CYC1-1 Cytochrome c1 1, heme protein, mitochondrial, Arabidopsis thaliana

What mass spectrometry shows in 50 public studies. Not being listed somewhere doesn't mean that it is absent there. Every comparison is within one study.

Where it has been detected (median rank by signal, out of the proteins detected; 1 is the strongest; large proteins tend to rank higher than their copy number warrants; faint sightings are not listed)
- leaf trichomes	no. 160 of 940 (1 study)
- mature pollen	no. 350 of 3700 (1 study)
- root	no. 500 of 4800 (7 studies, 160 to 2500)
- cell suspension culture	no. 500 of 4800 (1 study)
- cultured cells	no. 490 of 3500 (3 studies, 440 to 510)
- seedling	no. 1000 of 4100 (14 studies, middle half 680 to 1600)
- shoot	no. 1200 of 5200 (4 studies, 720 to 2400)
- whole plant	no. 1200 of 4600 (5 studies, 720 to 2300)
- rosette	no. 1300 of 4600 (2 studies, 1200 to 1500)
- seed	no. 1700 of 7800 (1 study)
- embryo	no. 900 of 1900 (1 study)
- leaf	no. 1100 of 2600 (9 studies, middle half 700 to 1600)
- leaf epidermis	no. 1500 of 3700 (1 study)
- leaf epidermis (Arabidopsis thaliana with Fusarium graminearum)	no. 1800 of 3600 (1 study)

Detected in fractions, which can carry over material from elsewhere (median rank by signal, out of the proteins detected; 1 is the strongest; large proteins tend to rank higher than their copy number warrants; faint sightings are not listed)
- root, plasma membrane	no. 55 of 4800 (1 study)
- pollen, mitochondria	no. 47 of 880 (1 study)
- hypocotyl, membranes	no. 92 of 910 (1 study)
- shoot, thylakoids	no. 560 of 2600 (1 study)
- inflorescence, nuclei-enriched extract	no. 750 of 3200 (1 study)
- cell suspension culture, soluble fraction	no. 1200 of 6000 (1 study)

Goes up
- 8 h high light vs normal light — leaves of 5-week-old Arabidopsis thaliana Col-0 plants — 1.7-fold (n=4)
- lincomycin vs untreated, in Col-0 — 6-day-old Arabidopsis thaliana Col-0 seedlings — 1.6-fold (n=3)

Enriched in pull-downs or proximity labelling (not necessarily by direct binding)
- IMTACT affinity-purified vs crude mitochondrial fraction, flower buds — mitochondria from flower buds of Arabidopsis thaliana expressing the IMTACT construct — 2.3-fold (n=4)
- SWP73B-YFP pull-down vs YFP-only control — anti-GFP pull-downs from three-week-old Arabidopsis thaliana plants — 2.6-fold (n=6)

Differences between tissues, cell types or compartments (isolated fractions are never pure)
- purified trichomes vs trichome-depleted leaf — Arabidopsis thaliana — 3.4-fold higher (n=4)